Proteins in empty Escherichia coli bdelloplasts killed but not invaded by a Bdellovibrio bacteriovorus bd0875 deletion mutant (1 to 224 of 674)

Bdellovibrio bacteriovorus is a predatory bacterium that normally enters the periplasm of Gram-negative prey such as Escherichia coli, rounds the prey into a dead structure called a bdelloplast, and grows inside it. A mutant lacking the surface MIDAS-family adhesin Bd0875 fails to enter about one prey cell in ten, yet still leaves these cells rounded and dead. Stationary-phase E. coli S17-1 were preyed on by the mutant for 300 minutes. The resulting empty bdelloplasts were then separated from free predators and prey debris by repeated Percoll density-gradient centrifugation and analysed as a whole.

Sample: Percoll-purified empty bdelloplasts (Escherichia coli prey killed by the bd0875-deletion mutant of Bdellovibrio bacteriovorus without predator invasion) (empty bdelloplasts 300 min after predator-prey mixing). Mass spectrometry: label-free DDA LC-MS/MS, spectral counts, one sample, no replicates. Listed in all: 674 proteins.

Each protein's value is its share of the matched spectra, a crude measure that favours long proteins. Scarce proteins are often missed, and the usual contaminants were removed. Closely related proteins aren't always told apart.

| Gene | Protein | Organism | Abundance (%) |
| --- | --- | --- | --- |
| groEL | Chaperonin GroEL | Shigella flexneri | 2.7 |
| tnaA | Tryptophanase | Shigella flexneri | 2.1 |
| atpD | ATP synthase subunit beta | Shigella flexneri | 1.7 |
| sdhA | Succinate dehydrogenase flavoprotein subunit | Escherichia coli | 1.2 |
| rpoC | DNA-directed RNA polymerase subunit beta' | Shigella flexneri | 1.1 |
| rpoB | DNA-directed RNA polymerase subunit beta | Shigella flexneri | 1.1 |
| atpA | ATP synthase subunit alpha | Shigella flexneri | 1.1 |
| prpD | 2-methylcitrate dehydratase | Shigella flexneri | 0.97 |
| CEH00_08385 | Aldehyde dehydrogenase | Shigella boydii | 0.97 |
| tufA | Elongation factor Tu | Shigella flexneri | 0.95 |
| aceE | Pyruvate dehydrogenase E1 component | Escherichia coli | 0.92 |
| glpK | Glycerol kinase | Escherichia coli | 0.89 |
| gadB | Glutamate decarboxylase beta | Shigella flexneri | 0.87 |
| gltA | Citrate synthase | Shigella boydii | 0.81 |
| fusA | Elongation factor G | Escherichia coli | 0.79 |
| aceF | Acetyltransferase component of pyruvate dehydrogenase complex | Shigella flexneri | 0.76 |
| CEH00_11955 | Isocitrate lyase | Shigella boydii | 0.75 |
| dnaK | Chaperone protein DnaK | Escherichia coli | 0.73 |
| sucC | Succinate--CoA ligase [ADP-forming] subunit beta | Shigella flexneri | 0.73 |
| maeB | NADP-dependent malic enzyme | Shigella flexneri | 0.72 |
| sdhB | Succinate dehydrogenase iron-sulfur subunit | Shigella boydii | 0.68 |
| gapA | Glyceraldehyde-3-phosphate dehydrogenase | Shigella flexneri | 0.68 |
| katG1 | Catalase-peroxidase 1 | Escherichia coli | 0.67 |
| adhE | Bifunctional aldehyde-alcohol dehydrogenase AdhE | Escherichia coli | 0.66 |
| kduI | 4-deoxy-L-threo-5-hexosulose-uronate ketol-isomerase | Shigella flexneri | 0.61 |
| sucD | Succinate--CoA ligase [ADP-forming] subunit alpha | Escherichia coli | 0.6 |
| pflB2 | Formate acetyltransferase | Shigella boydii | 0.57 |
| acnB | Aconitate hydratase B | Shigella boydii | 0.56 |
| nuoC | NADH-quinone oxidoreductase subunit C/D | Shigella flexneri | 0.53 |
| rpoA | DNA-directed RNA polymerase subunit alpha | Shigella flexneri | 0.53 |
| rplE | Large ribosomal subunit protein uL5 | Escherichia coli | 0.52 |
| AJR17_017185 | Periplasmic oligopeptide-binding protein OppA | Shigella boydii | 0.5 |
| AJR17_023760 | Isocitrate dehydrogenase | Shigella boydii | 0.5 |
| pnp | Polyribonucleotide nucleotidyltransferase | Escherichia coli | 0.46 |
| CEH00_01680 | Glycerol-3-phosphate dehydrogenase | Shigella boydii | 0.45 |
| rpsA | Small ribosomal subunit protein bS1 | Shigella flexneri | 0.43 |
| eno | Enolase | Shigella flexneri | 0.43 |
| AJR17_001510 | L-glyceraldehyde 3-phosphate reductase | Shigella boydii | 0.42 |
| DLV22_08815 | 6-phosphogluconate dehydrogenase, decarboxylating | Shigella boydii | 0.42 |
| pgk | Phosphoglycerate kinase | Shigella flexneri | 0.42 |
| uxaC | Uronate isomerase | Shigella flexneri | 0.41 |
| rpsH | Small ribosomal subunit protein uS8 | Shigella flexneri | 0.4 |
| malP | Alpha-1,4 glucan phosphorylase | Shigella boydii | 0.4 |
| glnA | Glutamine synthetase | Shigella flexneri | 0.39 |
| CEH00_20570 | Ribonucleoside-diphosphate reductase | Shigella boydii | 0.36 |
| pykF | Pyruvate kinase I | Escherichia coli | 0.36 |
| pepA | Cytosol aminopeptidase | Escherichia coli | 0.35 |
| rpsD | Small ribosomal subunit protein uS4 | Shigella flexneri | 0.35 |
| mdh | Malate dehydrogenase | Escherichia coli | 0.33 |
| lpdA | Dihydrolipoyl dehydrogenase | Shigella flexneri | 0.33 |
| nuoG | NADH-quinone oxidoreductase subunit G | Escherichia coli | 0.33 |
| clpB | Chaperone protein ClpB | Escherichia coli | 0.33 |
| pheT | Phenylalanine--tRNA ligase beta subunit | Escherichia coli | 0.33 |
| gcvP | Glycine dehydrogenase (decarboxylating) | Escherichia coli | 0.33 |
| plsB | Glycerol-3-phosphate acyltransferase | Shigella flexneri | 0.32 |
| gyrA | DNA gyrase subunit A | Shigella flexneri | 0.31 |
| aspA | Aspartate ammonia-lyase | Shigella flexneri | 0.31 |
| sucA | 2-oxoglutarate dehydrogenase E1 component | Escherichia coli | 0.31 |
| rplY | Large ribosomal subunit protein bL25 | Shigella flexneri | 0.31 |
| CEH00_21640 | 5-aminovalerate transaminase | Shigella boydii | 0.3 |
| ftsH | ATP-dependent zinc metalloprotease FtsH | Shigella flexneri | 0.3 |
| psuG | Pseudouridine-5'-phosphate glycosidase | Escherichia coli | 0.3 |
| aldB | Aldehyde dehydrogenase | Shigella boydii | 0.3 |
| aspS | Aspartate--tRNA ligase | Escherichia coli | 0.3 |
| pckA | Phosphoenolpyruvate carboxykinase (ATP) | Shigella flexneri | 0.3 |
| dps | DNA protection during starvation protein | Shigella flexneri | 0.3 |
| ompA | Outer membrane protein A | Shigella flexneri | 0.29 |
| gatY | D-tagatose-1,6-bisphosphate aldolase subunit GatY | Escherichia coli | 0.29 |
| fumB | Fumarate hydratase class I | Shigella boydii | 0.28 |
| AJR17_009570 | Aminopeptidase N | Shigella boydii | 0.28 |
| ahpC | Alkyl hydroperoxide reductase C | Shigella flexneri | 0.28 |
| C0786_001234 | Efflux pump membrane transporter | Shigella flexneri | 0.28 |
| tktA | Transketolase | Shigella boydii | 0.28 |
| rpsB | Small ribosomal subunit protein uS2 | Shigella flexneri | 0.28 |
| glyS | Glycine--tRNA ligase beta subunit | Shigella flexneri | 0.28 |
| rplV | Large ribosomal subunit protein uL22 | Shigella flexneri | 0.27 |
| dppD | Dipeptide transport ATP-binding protein DppD | Shigella flexneri | 0.27 |
| hldD | ADP-L-glycero-D-manno-heptose-6-epimerase | Shigella flexneri | 0.27 |
| metQ | Lipoprotein | Shigella boydii | 0.26 |
| rplQ | Large ribosomal subunit protein bL17 | Shigella flexneri | 0.26 |
| rpsE | Small ribosomal subunit protein uS5 | Shigella flexneri | 0.26 |
| rplS | Large ribosomal subunit protein bL19 | Shigella flexneri | 0.26 |
| iscS | Cysteine desulfurase IscS | Shigella flexneri | 0.26 |
| AJR17_019095 | 2-dehydro-3-deoxy-D-gluconate 5-dehydrogenase | Shigella boydii | 0.26 |
| CEH00_17490 | Citrate synthase | Shigella boydii | 0.24 |
| acnA | Aconitate hydratase | Shigella boydii | 0.24 |
| rpsG | Small ribosomal subunit protein uS7 | Shigella flexneri | 0.23 |
| tdh | L-threonine 3-dehydrogenase | Shigella flexneri | 0.23 |
| gyrB | DNA gyrase subunit B | Shigella flexneri | 0.23 |
| rpsM | Small ribosomal subunit protein uS13 | Shigella flexneri | 0.23 |
| ileS | Isoleucine--tRNA ligase | Shigella flexneri | 0.23 |
| sucB | Dihydrolipoyllysine-residue succinyltransferase component of 2-oxoglutarate dehydrogenase complex | Escherichia coli | 0.23 |
| prs | Ribose-phosphate pyrophosphokinase | Escherichia coli | 0.23 |
| polA | DNA polymerase I | Shigella boydii | 0.22 |
| proS | Proline--tRNA ligase | Shigella flexneri | 0.22 |
| tsf | Elongation factor Ts | Shigella flexneri | 0.22 |
| AJR17_010145 | Malate synthase | Shigella boydii | 0.22 |
| nuoF | NADH-quinone oxidoreductase subunit F | Shigella boydii | 0.22 |
| DLV22_12055 | Phenylacetic acid degradation bifunctional protein PaaZ | Shigella boydii | 0.22 |
| pepQ | Xaa-Pro dipeptidase | Shigella flexneri | 0.22 |
| fadB | Fatty acid oxidation complex subunit alpha | Shigella flexneri | 0.22 |
| rplA | Large ribosomal subunit protein uL1 | Shigella flexneri | 0.22 |
| CEH00_20665 | Cytosol non-specific dipeptidase | Shigella boydii | 0.22 |
| glcB | Malate synthase G | Shigella boydii | 0.21 |
| glpA | Anaerobic glycerol-3-phosphate dehydrogenase subunit A | Shigella flexneri | 0.21 |
| speA | Biosynthetic arginine decarboxylase | Escherichia coli | 0.21 |
| glgC | Glucose-1-phosphate adenylyltransferase | Shigella flexneri | 0.21 |
| lldD | L-lactate dehydrogenase | Shigella flexneri | 0.21 |
| atpG | ATP synthase gamma chain | Shigella flexneri | 0.21 |
| glpQ | glycerophosphodiester phosphodiesterase | Shigella boydii | 0.21 |
| fbaA | Fructose-bisphosphate aldolase class 2 | Shigella flexneri | 0.21 |
| hflC | Modulator of FtsH protease HflC | Shigella flexneri | 0.21 |
| glpT | Glycerol-3-phosphate transporter | Shigella boydii | 0.2 |
| mglB | D-galactose/methyl-galactoside binding periplasmic protein MglB | Shigella flexneri | 0.2 |
| rplI | Large ribosomal subunit protein bL9 | Shigella flexneri | 0.2 |
| rplF | Large ribosomal subunit protein uL6 | Shigella flexneri | 0.2 |
| talB | Transaldolase B | Shigella flexneri | 0.2 |
| rplN | Large ribosomal subunit protein uL14 | Shigella flexneri | 0.2 |
| metG | Methionine--tRNA ligase | Escherichia coli | 0.2 |
| leuS | Leucine--tRNA ligase | Escherichia coli | 0.2 |
| rne | Ribonuclease E | Shigella boydii | 0.2 |
| htpG | Chaperone protein HtpG | Escherichia coli | 0.2 |
| CEH00_05470 | Methyl-accepting chemotaxis protein | Shigella boydii | 0.2 |
| aspC | Aminotransferase | Shigella boydii | 0.2 |
| ribH | 6,7-dimethyl-8-ribityllumazine synthase | Shigella flexneri | 0.19 |
| rpmA | Large ribosomal subunit protein bL27 | Shigella flexneri | 0.19 |
| accA | Acetyl-coenzyme A carboxylase carboxyl transferase subunit alpha | Shigella flexneri | 0.19 |
| glyA | Serine hydroxymethyltransferase | Shigella flexneri | 0.19 |
| oppF | Murein tripeptide/oligopeptide ABC transporter ATP binding protein OppF | Shigella boydii | 0.19 |
| hdeB | Acid stress chaperone HdeB | Shigella flexneri | 0.19 |
| atpH | ATP synthase subunit delta | Escherichia coli | 0.19 |
| lysU | Lysine--tRNA ligase, heat inducible | Escherichia coli | 0.19 |
| valS | Valine--tRNA ligase | Shigella flexneri | 0.19 |
| topA | DNA topoisomerase 1 | Shigella flexneri | 0.19 |
| pgi | Glucose-6-phosphate isomerase | Escherichia coli | 0.18 |
| CEH00_21635 | NAD-dependent succinate-semialdehyde dehydrogenase | Shigella boydii | 0.18 |
| rplD | Large ribosomal subunit protein uL4 | Shigella flexneri | 0.18 |
| grpE | Protein GrpE | Shigella boydii | 0.18 |
| secA | Protein translocase subunit SecA | Shigella flexneri | 0.18 |
| fadE | Acyl-coenzyme A dehydrogenase | Escherichia coli | 0.18 |
| fabI | Enoyl-[acyl-carrier-protein] reductase [NADH] FabI | Shigella flexneri | 0.17 |
| lsrF | 3-hydroxy-5-phosphonooxypentane-2,4-dione thiolase | Escherichia coli | 0.17 |
| rplB | Large ribosomal subunit protein uL2 | Shigella flexneri | 0.17 |
| yidC | Membrane protein insertase YidC | Shigella flexneri | 0.17 |
| malK | Maltose/maltodextrin import ATP-binding protein MalK | Shigella flexneri | 0.17 |
| lpp | Major outer membrane lipoprotein Lpp | Shigella flexneri | 0.17 |
| glnS | Glutamine--tRNA ligase | Shigella flexneri | 0.17 |
| dppF | Dipeptide ABC transporter ATP-binding protein | Shigella boydii | 0.17 |
| purA | Adenylosuccinate synthetase | Escherichia coli | 0.17 |
| ubiD | 3-octaprenyl-4-hydroxybenzoate carboxy-lyase | Shigella flexneri | 0.17 |
| glmM | Phosphoglucosamine mutase | Escherichia coli | 0.17 |
| CEH00_02505 | DNA alkylation response protein | Shigella boydii | 0.17 |
| malE | Maltose/maltodextrin-binding periplasmic protein | Escherichia coli | 0.17 |
| ptsG | PTS system glucose-specific EIICB component | Escherichia coli | 0.16 |
| rnr | Ribonuclease R | Shigella flexneri | 0.16 |
| accD | Acetyl-coenzyme A carboxylase carboxyl transferase subunit beta | Escherichia coli | 0.16 |
| pntB | NAD(P) transhydrogenase subunit beta | Shigella flexneri | 0.16 |
| cydA | Cytochrome bd-I ubiquinol oxidase subunit 1 | Shigella flexneri | 0.16 |
| rplO | Large ribosomal subunit protein uL15 | Shigella flexneri | 0.16 |
| glmS | Glutamine--fructose-6-phosphate aminotransferase [isomerizing] | Shigella flexneri | 0.16 |
| AJR17_007295 | Carbon starvation protein | Shigella boydii | 0.16 |
| bamA | Outer membrane protein assembly factor BamA | Shigella flexneri | 0.16 |
| DLV22_13595 | DUF945 domain-containing protein | Shigella boydii | 0.16 |
| deoD | Purine nucleoside phosphorylase DeoD-type | Shigella flexneri | 0.16 |
| tig | Trigger factor | Shigella flexneri | 0.16 |
| pfkA | ATP-dependent 6-phosphofructokinase isozyme 1 | Shigella flexneri | 0.16 |
| glnH | Glutamine-binding periplasmic protein | Escherichia coli | 0.16 |
| hchA | Protein/nucleic acid deglycase HchA | Escherichia coli | 0.16 |
| poxB | Pyruvate dehydrogenase [ubiquinone] | Shigella boydii | 0.16 |
| zapG | Z-ring associated protein G | Escherichia coli | 0.14 |
| rpsC | Small ribosomal subunit protein uS3 | Shigella flexneri | 0.14 |
| rpsS | Small ribosomal subunit protein uS19 | Enterobacter sp. | 0.14 |
| pepP | Xaa-Pro aminopeptidase | Shigella boydii | 0.14 |
| G5S56_23090 | 2-dehydro-3-deoxygluconokinase | Shigella boydii | 0.14 |
| guaA | GMP synthase [glutamine-hydrolyzing] | Shigella flexneri | 0.14 |
| rplM | Large ribosomal subunit protein uL13 | Shigella flexneri | 0.14 |
| oppD | ABC transporter ATP-binding protein | Shigella boydii | 0.14 |
| lon | Lon protease | Shigella flexneri | 0.14 |
| prlC | oligopeptidase A | Shigella boydii | 0.14 |
| rplX | Large ribosomal subunit protein uL24 | Escherichia coli | 0.14 |
| rplJ | Large ribosomal subunit protein uL10 | Shigella flexneri | 0.13 |
| CEH00_04105 | Methyl-accepting chemotaxis protein II | Shigella boydii | 0.13 |
| fabF | 3-oxoacyl-[acyl-carrier-protein] synthase 2 | Shigella flexneri | 0.13 |
| DLV22_11510 | Uridine phosphorylase | Shigella boydii | 0.13 |
| nagA | N-acetylglucosamine-6-phosphate deacetylase | Escherichia coli | 0.13 |
| glaH | Glutarate 2-hydroxylase | Shigella flexneri | 0.13 |
| DLV22_01145 | Penicillin-binding protein 1B | Shigella boydii | 0.13 |
| fdnG | Formate dehydrogenase O subunit alpha, selenocysteine-containing | Shigella boydii | 0.13 |
| AJR17_005940 | Fumarate reductase flavoprotein subunit | Shigella boydii | 0.13 |
| yeaG | Serine/threonine kinase YeaG | Escherichia coli | 0.13 |
| rplC | Large ribosomal subunit protein uL3 | Shigella flexneri | 0.13 |
| psd | Phosphatidylserine decarboxylase proenzyme | Shigella flexneri | 0.13 |
| DLV22_06630 | L-cystine-binding protein TcyJ | Shigella boydii | 0.13 |
| CEH00_18115 | 6-phospho-beta-glucosidase | Shigella boydii | 0.13 |
| msbA | ATP-dependent lipid A-core flippase | Shigella flexneri | 0.13 |
| glgA | Glycogen synthase | Shigella flexneri | 0.13 |
| zwf | Glucose-6-phosphate 1-dehydrogenase | Escherichia coli | 0.13 |
| secD | Protein translocase subunit SecD | Shigella flexneri | 0.13 |
| yhiV | Efflux pump membrane transporter | Shigella boydii | 0.13 |
| ppk | Polyphosphate kinase | Escherichia coli | 0.13 |
| fbaB | Fructose-bisphosphate aldolase class 1 | Shigella boydii | 0.13 |
| astC | Succinylornithine transaminase | Shigella flexneri | 0.13 |
| CEH00_09490 | NADH dehydrogenase | Shigella boydii | 0.13 |
| mdoH | Glucans biosynthesis glucosyltransferase H | Shigella flexneri | 0.13 |
| deoB | Phosphopentomutase | Shigella flexneri | 0.12 |
| uvrA | UvrABC system protein A | Shigella flexneri | 0.12 |
| rnb | Exoribonuclease 2 | Escherichia coli | 0.12 |
| ldhA | 2-hydroxyacid dehydrogenase | Shigella boydii | 0.12 |
| gdhA | Glutamate dehydrogenase | Shigella boydii | 0.12 |
| thrS | Threonine--tRNA ligase | Shigella flexneri | 0.12 |
| selA | L-seryl-tRNA(Sec) selenium transferase | Shigella flexneri | 0.12 |
| nrdB | Ribonucleoside-diphosphate reductase 1 subunit beta | Escherichia coli | 0.12 |
| nuoI | NADH-quinone oxidoreductase subunit I | Shigella flexneri | 0.12 |
| sthA | Soluble pyridine nucleotide transhydrogenase | Escherichia coli | 0.12 |
| DLV22_22480 | Ribose import binding protein RbsB | Shigella boydii | 0.12 |
| pssA | CDP-diacylglycerol--serine O-phosphatidyltransferase | Shigella boydii | 0.12 |
| mukB | Chromosome partition protein MukB | Shigella flexneri | 0.12 |
| fumC | Fumarate hydratase class II | Escherichia coli | 0.12 |
| CEG97_02470 | Hydrolase | Shigella flexneri | 0.12 |
| cbpA | Curved DNA-binding protein | Shigella flexneri | 0.12 |
| ahpF | Alkyl hydroperoxide reductase subunit F | Shigella boydii | 0.12 |
| rpsP | Small ribosomal subunit protein bS16 | Shigella flexneri | 0.12 |
| AJR17_017905 | YicC family protein | Shigella boydii | 0.11 |
| AJR17_009120 | Bifunctional glucose-1-phosphatase/inositol phosphatase | Shigella boydii | 0.11 |

The most abundant proteins are those of the E. coli prey. They include the chaperones GroEL and DnaK, ATP synthase, RNA polymerase, the TCA cycle (succinate dehydrogenase, citrate synthase, succinyl-CoA ligase, aconitase), the pyruvate dehydrogenase complex and isocitrate lyase of the glyoxylate shunt. High tryptophanase and glutamate decarboxylase are typical of stationary-phase E. coli. Predator-secreted proteins are expected only as a small minority of this killed-prey material, and many E. coli proteins are matched here to near-identical Shigella sequence entries.